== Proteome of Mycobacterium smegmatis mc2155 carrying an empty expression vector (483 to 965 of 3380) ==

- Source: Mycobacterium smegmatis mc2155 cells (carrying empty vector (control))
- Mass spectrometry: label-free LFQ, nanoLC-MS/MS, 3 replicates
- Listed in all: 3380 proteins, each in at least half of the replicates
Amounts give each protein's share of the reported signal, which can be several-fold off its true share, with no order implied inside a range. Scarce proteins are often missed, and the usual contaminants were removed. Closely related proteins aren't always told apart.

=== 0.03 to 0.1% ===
amiB1 (Amidohydrolase AmiB1); apeB (Probable M18 family aminopeptidase 2); argC (N-acetyl-gamma-glutamyl-phosphate reductase); argJ (Arginine biosynthesis bifunctional protein ArgJ); aroB (3-dehydroquinate synthase); atpF (ATP synthase subunit b); citA (Citrate (Si) synthase); coaE (Dephospho-CoA kinase); dapB (4-hydroxy-tetrahydrodipicolinate reductase); dnaX (DNA polymerase III subunit gamma/tau); dut (Deoxyuridine 5'-triphosphate nucleotidohydrolase); dxs (1-deoxy-D-xylulose-5-phosphate synthase); ethA (FAD-containing monooxygenase EthA); fadE25 (Putative acyl-CoA dehydrogenase fadE25); far (Fatty-acid-CoA racemase Far); frc (Formyl-CoA:oxalate CoA-transferase); gabD2 (Aldehyde dehydrogenase); glf (UDP-galactopyranose mutase Glf); glgB (1,4-alpha-glucan branching enzyme GlgB); glgE (Alpha-1,4-glucan:maltose-1-phosphate maltosyltransferase); glmS (Glutamine--fructose-6-phosphate aminotransferase [isomerizing]); glmU (Bifunctional protein GlmU); hisC (Histidinol-phosphate aminotransferase); hisG (ATP phosphoribosyltransferase); htrA (Serine protease htrA).
ksdD (3-oxosteroid 1-dehydrogenase); leuB (3-isopropylmalate dehydrogenase); ligA (DNA ligase A); mak (Maltokinase); mbtH (Conserved domain protein); mca (Mycothiol S-conjugate amidase); metXA (Homoserine O-acetyltransferase); metZ (O-succinylhomoserine sulfhydrylase); mkl (Ribonucleotide ABC transporter ATP-binding protein Mkl); mshC (L-cysteine:1D-myo-inositol 2-amino-2-deoxy-alpha-D-glucopyranoside ligase); MSMEG_0233 (Lipoprotein Lpps); MSMEG_0391 (Rmt3 protein); MSMEG_1279 (Uncharacterized protein MSMEG_1279/MSMEI_1241); MSMEG_2415 (Hemerythrin HHE cation binding region); MSMEG_2641 (Enoyl-CoA hydratase); MSMEG_2940 (Probable transcriptional regulatory protein MSMEG_2940/MSMEI_2866); MSMEG_4261 (Ubiquinol-cytochrome c reductase cytochrome c subunit); MSMEG_4906 (ThiS family protein); MSMEG_5154 (DUF1059 domain-containing protein); MSMEG_6454 (Luciferase-like domain-containing protein); MSMEI_0090 (TetR-family transcriptional regulator); MSMEI_0306 (6-phosphogluconate dehydratase); MSMEI_0363 (Nuclease); MSMEI_0364 (MaoC-like dehydratase); MSMEI_0452 (Hydroxymethylpyrimidine/phosphomethylpyrimidine kinase).
MSMEI_0621 (FAD dependent oxidoreductase); MSMEI_0838 (Transcriptional regulator, TetR family); MSMEI_0843 (Short-chain dehydrogenase/reductase SDR); MSMEI_1017 (NUDIX hydrolase); MSMEI_1021 (Immunogenic protein MPB64/MPT64); MSMEI_1024 (Hexapeptide transferase family protein); MSMEI_1027 (Lsr2 dimerization domain-containing protein); MSMEI_1212 (Swt1-like HEPN domain-containing protein); MSMEI_1220 (DNA helicase); MSMEI_1304 (UPF0336 protein MSMEI_1304); MSMEI_1384 (Mitomycin antibiotics/polyketide fumonisin biosynthesis protein); MSMEI_1639 (Fimbrial assembly protein FimA); MSMEI_1982 (Mycobacterium tuberculosis paralogous family 11); MSMEI_1999 (Xenobiotic compound monooxygenase, DszA family); MSMEI_2073 (Phosphoenolpyruvate-protein phosphotransferase); MSMEI_2149 (MaoC-like dehydratase); MSMEI_2322 (Putative 2-hydroxyhepta-2,4-diene-1,7-dioate isomerase); MSMEI_2672 (Conserved transmembrane alanine and glycine rich protein); MSMEI_2697 (Conserved hypothetical alanine,glycine and valine rich protein); MSMEI_2719 (ATP/GTP-binding integral membrane protein); MSMEI_3059 (ABC transporter related protein); MSMEI_3067 (DUF58 domain-containing protein); MSMEI_3170 (SalK); MSMEI_3678 (Putative long-chain acyl-CoA synthase); MSMEI_4297 (Phosphatase).
MSMEI_4386 (PhoH-like protein PhoH1); MSMEI_4515 (Saccharopine dehydrogenase); MSMEI_4516 (Peptidase S9, prolyl oligopeptidase active site region); MSMEI_4791 (Thioredoxin); MSMEI_4858 (Carbonic anhydrase); MSMEI_4909 (Putative glycolate oxidase FAD-linked subunit); MSMEI_4973 (Pyruvate ferredoxin/flavodoxin oxidoreductase); MSMEI_5062 (Acyl-CoA dehydrogenase); MSMEI_5255 (AMP-dependent synthetase and ligase); MSMEI_5565 (Pyridoxamine 5-phosphate oxidase-related, FMN-binding protein); MSMEI_5617 (Uncharacterized protein); MSMEI_5679 (Glutathione peroxidase); MSMEI_5928 (Antibiotic biosynthesis monooxygenase); MSMEI_6080 (ATPase associated with various cellular activities AAA_5); MSMEI_6164 (Glycolipid-binding domain-containing protein); MSMEI_6330 (EfeO-type cupredoxin-like domain-containing protein); MSMEI_6340 (Acyl-CoA dehydrogenase); MSMEI_6600 (Integral membrane protein); msrA (Peptide methionine sulfoxide reductase MsrA); murA (UDP-N-acetylglucosamine 1-carboxyvinyltransferase); nfo (Endonuclease IV); nusA (Transcription termination/antitermination protein NusA); pafA (Pup--protein ligase); parB (Putative chromosome-partitioning protein parB); pepA (Probable cytosol aminopeptidase).
pepE (Putative dipeptidase pepE); pgl (6-phosphogluconolactonase DevB); phoU2 (Phosphate-specific transport system accessory protein PhoU); pknB (Serine/threonine-protein kinase PknB); pmmA (Phosphomannomutase PmmA); prcB (Proteasome subunit beta); proA (Gamma-glutamyl phosphate reductase); ptrB (Protease II (Oligopeptidase B), PtrB); purT (Formate-dependent phosphoribosylglycinamide formyltransferase); pyrC (Dihydroorotase); rph (Ribonuclease PH); rpmB-3 (50S ribosomal protein L28) from Mycobacterium smegmatis; tatA (Sec-independent protein translocase protein TatA); thiG (Thiazole synthase); thiO (Glycine oxidase ThiO); topoM (Topoisomerase subunit TopoM); treY (Maltooligosyltrehalose synthase); trpA (Tryptophan synthase alpha chain); trpG (Putative anthranilate synthase component II trpG); trpS (Tryptophan--tRNA ligase); trxA (Thioredoxin); uvrB (UvrABC system protein B); whiA (Probable cell division protein WhiA).

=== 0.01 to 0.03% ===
add (Adenosine deaminase); adhE1 (Zinc-type alcohol dehydrogenase (E subunit) AdhE); amiA1 (N-acyl-L-amino acid amidohydrolase AmiA1); araA (L-arabinose isomerase); argD (Acetylornithine aminotransferase); aroA (3-phosphoshikimate 1-carboxyvinyltransferase); asnB (Asparagine synthetase AsnB); bfrB (Ferritin BfrB); bpoC (Bromoperoxidase BpoC); ceoB (Trk system potassium uptake protein TrkA); cmk (Cytidylate kinase); coaA (Pantothenate kinase); coaBC (Coenzyme A biosynthesis bifunctional protein CoaBC); coaD (Phosphopantetheine adenylyltransferase).
cobIJ (Precorrin-3B C17-methyltransferase); cobN (Cobaltochelatase, CobN subunit); ctaD (Cytochrome c oxidase subunit 1); cysA (Sulfate/thiosulfate import ATP-binding protein CysA); cysD (Sulfate adenylyltransferase subunit 2); cysG (Putative multifunctional enzyme siroheme synthase Cysg); cysH (Adenosine 5'-phosphosulfate reductase); ddl (D-alanine--D-alanine ligase); def (Peptide deformylase); dnaA (Chromosomal replication initiator protein DnaA); dnaJ1 (Chaperone protein DnaJ); dprE1 (Decaprenylphosphoryl-beta-D-ribose oxidase); eccCb1 (ESX-1 secretion system protein EccCb1); echA17 (Enoyl-CoA hydratase EchA17).
echA21 (Enoyl-CoA hydratase EchA21); egtB (Hercynine oxygenase); egtD (Histidine N-alpha-methyltransferase); egtE (Probable hercynylcysteine sulfoxide lyase); eltD (Erythritol/L-threitol dehydrogenase); engA (GTPase Der); era (GTPase Era); espG1 (ESX-1 secretion-associated protein EspG1); fadA6 (Putative acetyl-COA acetyltransferase Fada6 (Acetoacetyl-COA thiolase)); fadB4 (NADPH quinone oxidoreductase FadB4); fadD2 (Fatty-acid-CoA ligase FadD2); fadD28 (Acyl-CoA synthase); fadD36 (Fatty-acid-CoA ligase FadD36); fadE36 (Acyl-CoA dehydrogenase FadE36).
fadE6 (Acyl-CoA dehydrogenase FadE6); fadE8 (Acyl-CoA dehydrogenase); fasR (HTH-type transcriptional activator FasR); fbiA (Phosphoenolpyruvate transferase); fbiC (FO synthase); fdxC (4Fe-4S ferredoxin, iron-sulfur binding protein); fprA (NADPH:adrenodoxin oxidoreductase fprA (NADPH-ferredoxin reductase)); ftsY (Signal recognition particle receptor FtsY); gcvH (Glycine cleavage system H protein); glgC (Glucose-1-phosphate adenylyltransferase); glnB (Nitrogen regulatory protein P-II); glnE (Bifunctional glutamine synthetase adenylyltransferase/adenylyl-removing enzyme); gorA (Pyridine nucleotide-disulfide oxidoreductase dimerization region); grcC1 (Polyprenyl-diphosphate synthase GrcC2).
hisF (Imidazole glycerol phosphate synthase subunit HisF); hrpA (ATP-dependent helicase HrpA); idsA2 (Geranylgeranyl pyrophosphate synthetase IdsA2); ilvA (L-threonine dehydratase); ispD (2-C-methyl-D-erythritol 4-phosphate cytidylyltransferase); kshA (3-ketosteroid-9-alpha-monooxygenase, oxygenase component); lepA (Elongation factor 4); lppW (Putative conserved alanine rich lipoprotein LppW); lprG (Lipoarabinomannan carrier protein LprG); manA (Mannose-6-phosphate isomerase); map-1 (Methionine aminopeptidase); menB (1,4-dihydroxy-2-naphthoyl-CoA synthase); metE (5-methyltetrahydropteroyltriglutamate--homocysteine methyltransferase); mhpD (2-keto-4-pentenoate hydratase).
miaB (tRNA-2-methylthio-N(6)-dimethylallyladenosine synthase); mmpS4 (MmpS4); mmsA (Methylmalonate-semialdehyde dehydrogenase); mnmA (tRNA-specific 2-thiouridylase MnmA); mshB (1D-myo-inositol 2-acetamido-2-deoxy-alpha-D-glucopyranoside deacetylase); mshD (Mycothiol acetyltransferase); MSMEG_0095 (Putative S-adenosyl-L-methionine-dependent methyltransferase MSMEG_0095/MSMEI_0092); MSMEG_0096 (Peroxisomal hydratase-dehydrogenase-epimerase); MSMEG_0131 (AMP-binding enzyme, putative); MSMEG_0220 (Monoacylglycerol lipase); MSMEG_0409 (Condensation domain protein); MSMEG_0645 (Putative beta-1,3-glucanase); MSMEG_0909 (Acyl-ACP thioesterase superfamily protein); MSMEG_1010 (Transcriptional regulator, TetR family protein).
MSMEG_1193 (TROVE domain protein); MSMEG_1215 (Serine/threonine-protein kinase PknE, putative); MSMEG_1529 (Cutinase); MSMEG_1954 (ABC1 family protein); MSMEG_1957 (Hydrolase); MSMEG_1982 (Acyl-CoA synthase); MSMEG_2007 (Putative HpcE protein); MSMEG_2111 (Secreted chorismate mutase); MSMEG_2381 (Peptidase S9 prolyl oligopeptidase catalytic domain-containing protein); MSMEG_2516 (Putative oxidoreductase); MSMEG_2593 (Gnat-family protein acetyltransferase); MSMEG_2754 (DUF3039 domain-containing protein); MSMEG_2983 (Secreted protein); MSMEG_3663 (Oxidoreductase).
MSMEG_3667 (Carboxylic ester hydrolase); MSMEG_3674 (PASTA domain-containing protein); MSMEG_3768 (Macrolide-transport ATP-binding protein abc transporter); MSMEG_3810 (Hydrolase); MSMEG_4273 (Integral membrane protein); MSMEG_4510 (Peptide synthetase mbtf); MSMEG_4668 (Oxidoreductase alpha (Molybdopterin) subunit); MSMEG_4686 (Putative oxidoreductase YdbC); MSMEG_4723 (Helicase HerA-like C-terminal domain-containing protein); MSMEG_4752 (DUF3618 domain-containing protein); MSMEG_4755 (Peptidase M20); MSMEG_5061 (Bacterial extracellular solute-binding protein); MSMEG_5064 (Malyl-CoA lyase); MSMEG_5250 (CalR9 protein).
MSMEG_5291 (Acyl-CoA synthase); MSMEG_5784 (Transcriptional regulatory protein); MSMEG_5816 (DoxX family protein); MSMEG_5834 (Metallo-beta-lactamase superfamily protein); MSMEG_5835 (KsdD-like steroid dehydrogenase MSMEG_5835); MSMEG_6073 (Uncharacterized tRNA/rRNA methyltransferase MSMEG_6073/MSMEI_5913); MSMEG_6235 (Thiopurine S-methyltransferase (Tpmt) superfamily protein); MSMEG_6286 (Putative aminotransferase MSMEG_6286/MSMEI_6121); MSMEG_6307 (Glutamine-binding periplasmic protein/glutamine transport system permease protein); MSMEG_6425 (Rhodanese-like domain protein); MSMEG_6585 (Acyl-CoA dehydrogenase); MSMEG_6630 (Uncharacterized protein MSMEG_6630); MSMEG_6752 (Glucanase); MSMEG_6935 (N-acetylmuramoyl-L-alanine amidase).
MSMEI_0009 (Putative conserved membrane protein); MSMEI_0050 (Pyridoxamine 5-phosphate oxidase-related FMN-binding protein); MSMEI_0055 (CobQ/CobB/MinD/ParA nucleotide binding domain-containing protein); MSMEI_0062 (FtsK domain-containing protein); MSMEI_0071 (Conserved hypothetical alanine and proline rich protein); MSMEI_0079 (DNA-binding protein); MSMEI_0082 (Phosphocarrier protein HPr); MSMEI_0104 (Acyl-CoA dehydrogenase); MSMEI_0143 (Mosc domain protein); MSMEI_0163 (GntR-family transcriptional regulator); MSMEI_0183 (GCN5-related N-acetyltransferase); MSMEI_0204 (UvrA-like ABC transporter); MSMEI_0217 (O-methyltransferase); MSMEI_0231 (CoA binding domain protein).
MSMEI_0302 (Aldehyde Dehydrogenase); MSMEI_0362 (DUF4194 domain-containing protein); MSMEI_0387 (Uncharacterized protein); MSMEI_0438 (Oxidoreductase, FAD-linked); MSMEI_0521 (Intracellular protease, PfpI family); MSMEI_0524 (Crp/Fnr familytranscriptional regulator); MSMEI_0620 (SnoaL-like domain-containing protein); MSMEI_0675 (Conserved hypothetical proline and threonine rich protein); MSMEI_0752 (Rhodanese domain protein); MSMEI_0760 (Beta-lactamase-like protein); MSMEI_0805 (KANL3/Tex30 alpha/beta hydrolase-like domain-containing protein); MSMEI_0839 (Conserved ATPase); MSMEI_0866 (Chorismate synthase); MSMEI_0878 (Prolyl oligopeptidase).
MSMEI_0902 (Nitrilase/cyanide hydratase and apolipoprotein N-acyltransferase); MSMEI_0908 (Short-chain dehydrogenase/reductase SDR); MSMEI_0911 (Histidine kinase); MSMEI_0916 (Exopolyphosphatase); MSMEI_0917 (Transmembrane protein); MSMEI_0973 (Acetyltransferase, GNAT family); MSMEI_0982 (Short-chain dehydrogenase/reductase SDR); MSMEI_0991 (Uncharacterized protein); MSMEI_0999 (Transcriptional regulator, TetR family); MSMEI_1008 (YCII-related protein); MSMEI_1009 (FEIII-dicitrate-binding periplasmic lipoprotein FecB); MSMEI_1041 (Short-chain dehydrogenase/reductase SDR); MSMEI_1207 (NifS-like class-V aminotransferase, probable cysteine desulfurase); MSMEI_1217 (DNA helicase).
MSMEI_1218 (Uncharacterized protein); MSMEI_1219 (DEAD/DEAH box helicase-like protein); MSMEI_1224 (Uncharacterized protein); MSMEI_1229 (Uncharacterized protein); MSMEI_1247 (SEC-C motif domain protein); MSMEI_1296 (Glyoxalase II, GloB); MSMEI_1302 (UPF0336 protein MSMEI_1302); MSMEI_1354 (Iron-containing alcohol dehydrogenase); MSMEI_1439 (Luciferase-like protein); MSMEI_1530 (Alpha/beta hydrolase family protein); MSMEI_1616 (Alpha/beta hydrolase fold protein); MSMEI_1617 (Exodeoxyribonuclease III Xth); MSMEI_1674 (L-ribulose-5-phosphate 4-epimerase); MSMEI_1768 (Acetyl-/propionyl-coenzyme A carboxylase AccE5).
MSMEI_1845 (Oxidoreductase FAD-binding domain protein); MSMEI_1890 (Ferritin-like domain-containing protein); MSMEI_1905 (Glutaredoxin-like protein); MSMEI_1937 (Deazaflavin-dependent nitroreductase family protein); MSMEI_1952 (N5,N10-methylenetetrahydromethanopterin reductase-related protein); MSMEI_2037 (Putative histidinol-phosphate phosphatase, inositol monophosphatase family); MSMEI_2069 (PTS system sugar phosphotransferase component IIA); MSMEI_2074 (Dihydroxyacetone kinase, subunit L); MSMEI_2121 (DNA helicase) from Mycobacterium smegmatis; MSMEI_2146 (UBA/THIF-type NAD/FAD binding fold protein); MSMEI_2316 (Uncharacterized protein); MSMEI_2334 (Cys/Met metabolism pyridoxal-phosphate-dependent enzyme); MSMEI_2355 (Cell division initiation protein); MSMEI_2382 (DUF2469 family protein).
MSMEI_2452 (Siderophore-interacting protein); MSMEI_2584 (Metallophosphoesterase); MSMEI_2595 (Beta-lactamase); MSMEI_2604 (HpcH/HpaI aldolase/citrate lyase family protein, putative); MSMEI_2605 (Dienelactone hydrolase); MSMEI_2676 (Phenazine biosynthesis PhzC/PhzF protein); MSMEI_2688 (DUF7455 domain-containing protein); MSMEI_2694 (dUTPase); MSMEI_2731 (NADPH-dependent FMN reductase); MSMEI_2853 (Glycine betaine/L-proline ABC transporter); MSMEI_2929 (Hemerythrin HHE cation binding domain protein); MSMEI_2989 (Fmu (Sun)); MSMEI_3047 (SUF system FeS assembly protein); MSMEI_3074 (SPFH domain/band 7 family protein).
MSMEI_3133 (ABC transporter, ATP-binding component); MSMEI_3156 (Sulfurtransferase); MSMEI_3163 (Two-component system response regulator); MSMEI_3167 (Branched-chain amino acid ABC transporter (LivG)); MSMEI_3175 (Acyl-CoA dehydrogenase); MSMEI_3224 (Tryptophan synthase); MSMEI_3295 (Glucose-methanol-choline oxidoreductase:FAD dependentoxidoreductase:GMC oxidoreductase); MSMEI_3340 (Ferritin-like domain-containing protein); MSMEI_3412 (DUF732 domain-containing protein); MSMEI_3425 (Amidase); MSMEI_3492 (Tetratricopeptide TPR_2); MSMEI_3514 (AAA ATPase); MSMEI_3551 (Iron ABC transporter, periplasmic iron-binding protein); MSMEI_3559 (BFN domain-containing protein).
MSMEI_3650 (Pseudouridine synthase); MSMEI_3658 (Conserved membrane protein); MSMEI_3664 (HAD-superfamily hydrolase, subfamily IIA); MSMEI_3665 (Tetratricopeptide TPR_4); MSMEI_3706 (Recombinase RecA); MSMEI_3794 (DUF4333 domain-containing protein); MSMEI_4090 (Short-chain dehydrogenase/reductase SDR); MSMEI_4094 (DUF3090 domain-containing protein); MSMEI_4095 (Phosphoglycerate mutase); MSMEI_4101 (Phospholipid-binding protein, PBP family); MSMEI_4102 (Peptidase M20); MSMEI_4142 (Conserved regulatory protein); MSMEI_4195 (Tripeptidyl-peptidase B Serine peptidase MEROPS family S33); MSMEI_4198 (Enoyl-CoA hydratase/isomerase).
MSMEI_4205 (Uncharacterized protein); MSMEI_4221 (DUF3052 domain-containing protein); MSMEI_4241 (Metallo-beta-lactamase); MSMEI_4354 (Peptidase U62 modulator of DNA gyrase); MSMEI_4366 (Uncharacterized protein); MSMEI_4440 (Sensor protein); MSMEI_4471 (ATPase associated with various cellular activities); MSMEI_4483 (PknH-like extracellular domain-containing protein); MSMEI_4500 (Glutamine-dependent NAD(+) synthetase); MSMEI_4570 (DSBA oxidoreductase); MSMEI_4598 (Acyl-CoA dehydrogenase FadE19); MSMEI_4778 (Cysteine synthase B); MSMEI_4780 (CysO-cysteine peptidase); MSMEI_4784 (Nicotinate phosphoribosyltransferase).
MSMEI_4844 (2-nitropropane dioxygenase, NPD); MSMEI_4887 (Secreted protein); MSMEI_4921 (Putative membrane protein); MSMEI_4955 (DUF3117 domain-containing protein); MSMEI_5048 (2-nitropropane dioxygenase NPD); MSMEI_5050 (Alpha-methylacyl-CoA racemase Mcr); MSMEI_5074 (Aminotransferase class-III); MSMEI_5088 (Lipid droplet-associated protein); MSMEI_5108 (NAD(P)H nitroreductase acg); MSMEI_5120 (Steroid Delta-isomerase); MSMEI_5146 (Patatin); MSMEI_5292 (Glutamate dehydrogenase); MSMEI_5333 (Pterin-4-alpha-carbinolamine dehydratase MoaB2); MSMEI_5334 (Serine protease PepD).
MSMEI_5368 (Luciferase family protein); MSMEI_5403 (Putative oxidoreductase); MSMEI_5485 (Kanamycin biosynthetic protein); MSMEI_5509 (Epoxide hydrolase); MSMEI_5511 (ABC transporter); MSMEI_5573 (Succinyldiaminopimelate aminotransferase); MSMEI_5580 (Luciferase-like protein); MSMEI_5581 (Putative universal stress protein UspA); MSMEI_5642 (Glycine cleavage T protein (Aminomethyl transferase)); MSMEI_5643 (DUF3073 domain-containing protein); MSMEI_5714 (Conserved membrane protein); MSMEI_5743 (Short-chain dehydrogenase/reductase SDR); MSMEI_5782 (MaoC-like dehydratase); MSMEI_5865 (Acetoacetyl-CoA synthase).
MSMEI_5970 (Response regulator receiver); MSMEI_6022 (Conserved transmembrane protein); MSMEI_6032 (DUF4177 domain-containing protein); MSMEI_6033 (Anion-transporting ATPase); MSMEI_6034 (Anion-transporting ATPase); MSMEI_6041 (Metallophosphoesterase); MSMEI_6051 (Hemerythrin HHE cation binding region); MSMEI_6071 (Catalase); MSMEI_6118 (FAD linked oxidase-like protein); MSMEI_6143 (ABC amino acid transporter, ATP-binding component); MSMEI_6196 (Putative aminotransferase/cysteine desulfurase); MSMEI_6241 (Phospholipid/glycerol acyltransferase); MSMEI_6244 (Uncharacterized protein); MSMEI_6266 (Uncharacterized protein).
MSMEI_6339 (Acyl-CoA dehydrogenase); MSMEI_6388 (N-acetyltransferase domain-containing protein); MSMEI_6406 (Acyl-CoA dehydrogenase); MSMEI_6417 (Glutamine ABC transporter, glutamine-binding periplasmic protein); MSMEI_6438 (Alcohol dehydrogenase GroES-like protein); MSMEI_6506 (Acyl CoA dehydrogenase); MSMEI_6542 (ABC transporter related protein); MSMEI_6558 (1-aminocyclopropane-1-carboxylate deaminase); MSMEI_6622 (Periplasmic binding protein/LacI transcriptional regulator); MSMEI_6721 (Alpha/beta hydrolase fold protein); MSMEI_6722 (Coenzyme F420-dependent N5 N10-methylene tetrahydromethanopterin reductase-like protein); MSMEI_6739 (Integral membrane protein MviN); MSMEI_6747 (Chromosome partitioning protein ParA); murC (UDP-N-acetylmuramate--L-alanine ligase).
murE (UDP-N-acetylmuramoyl-L-alanyl-D-glutamate--2,6-diaminopimelate ligase); murG (UDP-N-acetylglucosamine--N-acetylmuramyl-(pentapeptide) pyrophosphoryl-undecaprenol N-acetylglucosamine transferase); mysB (RNA polymerase sigma factor) from Mycobacterium smegmatis; nusB (Transcription antitermination protein NusB); panC (Pantothenate synthetase); pcd (Piperideine-6-carboxylic acid dehydrogenase Pcd); pcrA (ATP-dependent DNA helicase); pgmA (Phosphoglucomutase PgmA); pknA (Serine/threonine-protein kinases pknA); ppgK (Polyphosphate glucokinase PpgK); prfA (Peptide chain release factor 1); prfC (Peptide chain release factor 3); proB (Glutamate 5-kinase); prrA (Two component transcriptional regulator, winged helix family).
psd (Phosphatidylserine decarboxylase proenzyme); pstB (Phosphate import ATP-binding protein PstB); pstS3 (Phosphate-binding protein PstS); purS (Phosphoribosylformylglycinamidine synthase subunit PurS); purU (Formyltetrahydrofolate deformylase); pyrH (Uridylate kinase); rbfA (Ribosome-binding factor A); recN (DNA repair protein RecN); relA (GTP pyrophosphokinase RelA); ribE (Riboflavin synthase alpha chain); ribH (6,7-dimethyl-8-ribityllumazine synthase); rimP (Ribosome maturation factor RimP); rmlD (dTDP-4-dehydrorhamnose reductase); rnj (Ribonuclease J).
rpe (Ribulose-phosphate 3-epimerase); rraA (Putative 4-hydroxy-4-methyl-2-oxoglutarate aldolase); rsbW (Putative anti-sigma regulatory factor, serine/threonine protein kinase); rsfS (Ribosomal silencing factor RsfS); secD (Protein translocase subunit SecD); secE (Protein translocase subunit SecE); secF (Protein-export membrane protein SecF); sigF (Alternate RNA polymerase sigma factor Sigf); sigH (ECF RNA polymerase sigma factor SigH); ssb (Single-stranded DNA-binding protein); suhB (Inositol-1-monophosphatase); tatD (TatD-related deoxyribonuclease); thiE (Thiamine-phosphate synthase); thrB (Homoserine kinase).
topoN (Topoisomerase subunit TopoN); treS (Trehalose synthase/amylase TreS); treZ (Malto-oligosyltrehalose trehalohydrolase); trmB (tRNA (guanine-N(7)-)-methyltransferase); trpE (Anthranilate synthase component 1); truB (tRNA pseudouridine synthase B); ttfA (Trehalose monomycolate transport factor A); tyrS (Tyrosine--tRNA ligase); ung (Uracil-DNA glycosylase); upp (Uracil phosphoribosyltransferase).